# 60S ribosomal protein L13a (CHLRE_12g532550v5), Chlamydomonas reinhardtii

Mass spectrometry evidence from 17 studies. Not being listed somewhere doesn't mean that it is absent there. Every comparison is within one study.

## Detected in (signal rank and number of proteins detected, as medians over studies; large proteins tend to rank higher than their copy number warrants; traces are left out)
• cultured cells: #230 of 2400 (14 studies, middle half 150 to 310)

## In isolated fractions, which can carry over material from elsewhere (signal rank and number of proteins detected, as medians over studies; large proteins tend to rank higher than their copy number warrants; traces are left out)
• cultured cells, thylakoids: #190 of 2200 (1 study)
• cultured cells, extracellular vesicles: #210 of 1400 (1 study)
• cultured cells, membranes: #340 of 1800 (1 study)

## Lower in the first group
• very low CO2 (24 h) vs high CO2, in wild type, in Chlamydomonas reinhardtii CC-4349 cells grown photoautotrophically: 1.7× (n=6)